**Mus musculus Rpl13 (Large ribosomal subunit protein eL13) [P47963] (entries 1 to 203 of 611)**

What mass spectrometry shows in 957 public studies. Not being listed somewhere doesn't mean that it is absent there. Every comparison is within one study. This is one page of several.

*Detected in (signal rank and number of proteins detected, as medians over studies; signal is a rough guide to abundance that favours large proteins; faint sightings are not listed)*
E0771 cells: no. 37 of 6000 (1 study)
Paneth cells (Mus musculus with Salmonella enterica): no. 38 of 4600 (1 study)
BMA3.1A7 cells: no. 43 of 5500 (1 study)
Paneth cells: no. 46 of 4600 (1 study)
CGR8 cells: no. 61 of 6000 (1 study)
cardiac outflow tract: no. 64 of 6200 (1 study)
CD8+ T cells: no. 67 of 6500 (15 studies, middle half 60 to 150)
neuroblastoma tumor: no. 78 of 8200 (2 studies, 61 to 94)
Pfa1 cells: no. 57 of 4100 (1 study)
induced regulatory T cells: no. 59 of 3800 (1 study)
intestinal crypts: no. 62 of 3800 (2 studies, 11 to 110)
MEF cells: no. 72 of 5100 (1 study)
posterior presomitic mesoderm: no. 88 of 7400 (1 study)
somites: no. 89 of 7500 (1 study)
lung tumor-derived cells: no. 44 of 1800 (1 study)
paw skin: no. 88 of 6900 (2 studies, 77 to 99)
pancreatic epithelial cells: no. 79 of 5400 (1 study)
hematopoietic progenitor cells: no. 88 of 6600 (1 study)
J774A.1 cells: no. 62 of 3200 (2 studies, 58 to 67)
anterior presomitic mesoderm: no. 98 of 7500 (1 study)
tail tendon: no. 57 of 2300 (1 study)
hepatoma cells: no. 110 of 8600 (1 study)
primary myoblasts: no. 89 of 5000 (2 studies)
cancer-associated fibroblasts: no. 94 of 5500 (1 study)
peritoneal macrophages: no. 100 of 6800 (1 study)
thymus: no. 120 of 7800 (3 studies, 110 to 170)
lung adenocarcinoma cells: no. 98 of 5500 (1 study)
cytotoxic T cells: no. 110 of 6600 (5 studies, 79 to 150)
C2C12 cells: no. 110 of 6100 (2 studies, 77 to 130)
immortalized bone marrow-derived macrophages: no. 91 of 4400 (5 studies, 72 to 820)
lineage-negative bone marrow cells: no. 89 of 4000 (1 study)
pancreatic cancer cells: no. 120 of 7100 (1 study)
embryonic fibroblasts: no. 100 of 4800 (26 studies, middle half 54 to 240)
IMG microglial cells: no. 130 of 7700 (2 studies, 110 to 140)
gastruloids: no. 100 of 5000 (1 study)
pancreas: no. 94 of 4000 (4 studies, 51 to 150)
Neuro-2a cells: no. 110 of 5200 (4 studies, 51 to 120)
hippocampal neurons: no. 130 of 7300 (2 studies, 53 to 200)
embryonic stem cells: no. 110 of 4900 (26 studies, middle half 53 to 170)
mIMCD-3 cells: no. 110 of 5100 (2 studies, 84 to 130)
leukemia stem cells: no. 120 of 6100 (2 studies, 68 to 170)
kidney medullary cells: no. 100 of 4200 (1 study)
mast cells: no. 120 of 6600 (1 study)
LM3 cells: no. 120 of 5800 (1 study)
immortalized macrophages: no. 94 of 3400 (2 studies, 26 to 160)
Hepa 1-6 cells: no. 140 of 7800 (1 study)
AML12 cells: no. 100 of 4100 (3 studies, 93 to 590)
BV-2 cells: no. 130 of 6000 (5 studies, 61 to 180)
small cell lung cancer cells: no. 120 of 5700 (1 study)
spleen: no. 130 of 6300 (12 studies, middle half 100 to 200)
inhibitory forebrain neurons: no. 100 of 3800 (1 study)
NIH-3T3 cells: no. 110 of 4100 (10 studies, middle half 90 to 130)
distal colon: no. 130 of 6000 (1 study)
EpH4 cells: no. 74 of 1800 (1 study)
proximal colon: no. 140 of 5900 (1 study)
activated B cells: no. 160 of 7800 (2 studies, 81 to 230)
cultured hippocampal neurons: no. 120 of 4400 (1 study)
dorsal root ganglion: no. 160 of 7900 (3 studies, 120 to 640)
activated CD4+ T cells: no. 120 of 4600 (2 studies, 110 to 140)
head: no. 140 of 5800 (1 study)
pluripotent stem cells: no. 150 of 7000 (1 study)
gonadal white adipocytes: no. 160 of 7600 (1 study)
blood progenitor cells: no. 170 of 8300 (1 study)
preosteoclasts: no. 150 of 5600 (1 study)
MPC3 cells: no. 99 of 2500 (1 study)
small intestine epithelium: no. 130 of 4200 (2 studies)
RIL-175 cells: no. 86 of 1900 (1 study)
γδT17 cells: no. 150 of 6100 (1 study)
naive CD8+ T cells: no. 140 of 4700 (2 studies, 130 to 150)
cardiac endothelial cells: no. 93 of 2100 (1 study)
blastocyst: no. 130 of 4200 (5 studies, 45 to 320)
spermatogonia: no. 160 of 5900 (2 studies, 140 to 180)
bone marrow: no. 100 of 2600 (5 studies, 84 to 570)
RAW264.7 cells (Mus musculus with Streptococcus suis): no. 110 of 2800 (1 study)
peritoneal exudate cells: no. 140 of 4700 (1 study)
colon (Mus musculus with Citrobacter rodentium): no. 140 of 4700 (1 study)
tenocytes: no. 160 of 6200 (1 study)
CT26 cells: no. 98 of 2100 (1 study)
macrophages: no. 160 of 5500 (2 studies, 120 to 200)
osteoclasts: no. 130 of 3400 (1 study)
RAW264.7 cells: no. 140 of 3800 (6 studies, 59 to 270)
embryo: no. 160 of 5400 (2 studies, 82 to 240)
stomach: no. 200 of 7700 (3 studies, 160 to 260)
Hoxb8 progenitor cells: no. 160 of 4800 (1 study)
intestinal epithelial cells: no. 200 of 7300 (1 study)
prostate: no. 130 of 3100 (2 studies, 120 to 130)
kidney glomerulus: no. 220 of 8800 (1 study)
colon crypt stem cells: no. 92 of 1600 (1 study)
CLU177 cells: no. 150 of 4100 (1 study)
bone marrow pro/pre-B cells: no. 150 of 4200 (1 study)
intestinal juice: no. 45 of 360 (1 study)
T-cell blasts: no. 150 of 4100 (1 study)
neocortex: no. 170 of 5100 (1 study)
large intestine: no. 210 of 7300 (1 study)
mammary tumor cells: no. 130 of 2800 (2 studies, 83 to 180)
MutuDC cells: no. 200 of 6400 (1 study)
CD4+ T cells: no. 200 of 6100 (9 studies, middle half 130 to 310)
small intestine: no. 180 of 5200 (3 studies, 73 to 460)
preCFU-E bone marrow progenitors: no. 170 of 4400 (1 study)
superior mesenteric artery: no. 120 of 2400 (1 study)
intestinal organoids: no. 170 of 4600 (3 studies, 140 to 280)
Pfa1 embryonic fibroblasts: no. 110 of 1900 (1 study)
bEnd.3 cells: no. 190 of 5300 (2 studies, 100 to 280)
fetal liver HSPCs: no. 160 of 3800 (1 study)
colonic mucus: no. 100 of 1500 (1 study)
bone marrow monocytes: no. 170 of 4100 (1 study)
pancreatic islets: no. 200 of 5500 (7 studies, 140 to 860)
3T3-L1 adipocytes: no. 140 of 3000 (1 study)
calvarial osteoblasts: no. 180 of 4800 (1 study)
preMegE bone marrow progenitors: no. 170 of 4200 (1 study)
marginal zone B cells: no. 190 of 4900 (1 study)
splenic marginal zone B cells: no. 190 of 4900 (1 study)
splenic red pulp macrophages: no. 220 of 6400 (1 study)
naive CD4+ T cells: no. 160 of 3500 (4 studies, 120 to 590)
spinal cord stem cell cultures: no. 190 of 4900 (1 study)
bone marrow-derived macrophages (Mus musculus with Mycobacterium avium): no. 130 of 2100 (1 study)
cecal submucosal edema: no. 130 of 2100 (1 study)
Ba/F3 cells: no. 200 of 4900 (3 studies, 150 to 220)
Th2 cells: no. 240 of 7200 (2 studies, 180 to 300)
granulosa cells: no. 160 of 3200 (1 study)
ileum: no. 110 of 1600 (3 studies, 96 to 520)
colon secretory progenitor cells: no. 96 of 1100 (1 study)
lens: no. 160 of 3100 (2 studies, 130 to 180)
B16-F10 cells: no. 250 of 7400 (1 study)
spinal cord macrophages: no. 260 of 8400 (1 study)
Y1 cells: no. 170 of 3400 (1 study)
GT1-7 cells: no. 180 of 3700 (1 study)
cultured microglia: no. 250 of 7000 (1 study)
bone marrow-derived dendritic cells (Mus musculus with Murine coronavirus): no. 150 of 2600 (1 study)
back skin: no. 180 of 3600 (1 study)
bone marrow inflammatory monocytes: no. 250 of 6700 (1 study)
muscle stem cells: no. 240 of 5900 (2 studies, 51 to 420)
colon absorptive progenitor cells: no. 120 of 1600 (1 study)
C2C12 myotubes: no. 190 of 3700 (4 studies, 91 to 400)
kidney tubules: no. 250 of 6100 (2 studies, 180 to 320)
spermatocytes: no. 270 of 7000 (1 study)
forebrain excitatory neurons: no. 220 of 4700 (1 study)
cortical neurons: no. 230 of 4900 (9 studies, middle half 140 to 630)
skin: no. 170 of 2600 (4 studies, 85 to 290)
natural killer cells: no. 220 of 4600 (2 studies, 77 to 360)
abscess interface (Mus musculus with Staphylococcus aureus): no. 150 of 2200 (1 study)
forepaw: no. 200 of 3500 (1 study)
neural stem cells: no. 200 of 3600 (4 studies, 33 to 710)
MC3T3 cells: no. 74 of 480 (1 study)
spleen T cells: no. 200 of 3300 (1 study)
retinal progenitor cells: no. 230 of 4700 (1 study)
kidney abscess (Mus musculus with Staphylococcus aureus): no. 160 of 2100 (1 study)
pre-B cells: no. 190 of 3000 (2 studies, 140 to 230)
ileum (Mus musculus with Schistosoma mansoni): no. 110 of 1100 (1 study)
fibroblasts: no. 280 of 6400 (2 studies, 150 to 400)
pancreatic beta cells: no. 190 of 2700 (2 studies, 110 to 270)
cortical projection neurons: no. 140 of 1400 (1 study)
glomerulus: no. 240 of 4200 (5 studies, 160 to 560)
Hoxb8-derived macrophages: no. 260 of 5100 (2 studies, 190 to 330)
MIN6 cells: no. 280 of 5600 (2 studies, 260 to 300)
NCU10K cells: no. 230 of 3600 (1 study)
neural retina: no. 300 of 6200 (2 studies, 220 to 380)
primary neurons: no. 270 of 5000 (2 studies, 71 to 470)
cortical GFP-negative cells: no. 240 of 3900 (2 studies)
neural progenitor cells: no. 180 of 2400 (3 studies, 90 to 450)
lymph node T cells: no. 320 of 7000 (1 study)
colon enterocytes: no. 150 of 1500 (1 study)
hematopoietic stem cells: no. 150 of 1500 (3 studies, 36 to 410)
J774A.1 cells (Mus musculus with Mycobacterium smegmatis): no. 82 of 430 (1 study)
reprogrammed hepatocytes: no. 250 of 3800 (1 study)
bone marrow-derived dendritic cells: no. 220 of 2900 (2 studies, 160 to 270)
AML cells: no. 300 of 5600 (1 study)
femur: no. 320 of 6200 (1 study)
gonadal adipose tissue: no. 340 of 6400 (1 study)
blood basophils: no. 260 of 3700 (1 study)
jejunum: no. 280 of 4500 (4 studies, 98 to 610)
late 1-cell embryo: no. 310 of 5200 (2 studies, 250 to 360)
colon: no. 250 of 3300 (12 studies, middle half 200 to 320)
peritoneal mast cells: no. 290 of 4700 (1 study)
pelvis: no. 340 of 6100 (1 study)
thoracic aorta: no. 380 of 7900 (1 study)
glomerular endothelial cells: no. 270 of 4000 (1 study)
midbrain: no. 320 of 5100 (1 study)
colon tuft cells: no. 130 of 830 (1 study)
forearm bone: no. 360 of 6400 (1 study)
spleen B cells: no. 350 of 5900 (2 studies, 350 to 360)
calvaria: no. 310 of 4600 (1 study)
iKras PDAC cells: no. 340 of 5100 (1 study)
embryonic cerebral cortex: no. 370 of 6200 (2 studies, 290 to 450)
splenic CD4+ T cells: no. 200 of 1700 (1 study)
lung tumor: no. 340 of 5000 (2 studies, 290 to 390)
colon epithelial cells: no. 330 of 4700 (5 studies, 170 to 1800)
Hoxb8-FL cells: no. 250 of 2600 (1 study)
C2C12 myoblasts: no. 200 of 1700 (1 study)
LSK hematopoietic stem and progenitor cells: no. 200 of 1500 (1 study)
lymph node fibroblastic reticular cells: no. 260 of 2800 (1 study)
alveolar macrophages: no. 320 of 4000 (1 study)
bone marrow-derived macrophages: no. 300 of 3600 (13 studies, middle half 140 to 390)
aorta: no. 300 of 3600 (5 studies, 270 to 1200)
KP-1 cells: no. 310 of 3600 (1 study)
spinal cord neural stem cells: no. 370 of 5400 (1 study)
MII oocytes: no. 320 of 3800 (4 studies, 250 to 1200)
intestinal crypt (Paneth cell-enriched): no. 160 of 1000 (1 study)
hippocampal CA pyramidal cell layer: no. 320 of 3800 (1 study)
Purkinje cells: no. 270 of 2600 (1 study)
cecum: no. 350 of 4200 (1 study)
dentate gyrus granule cell layer: no. 330 of 3700 (1 study)
blood myeloid cells: no. 420 of 6000 (1 study)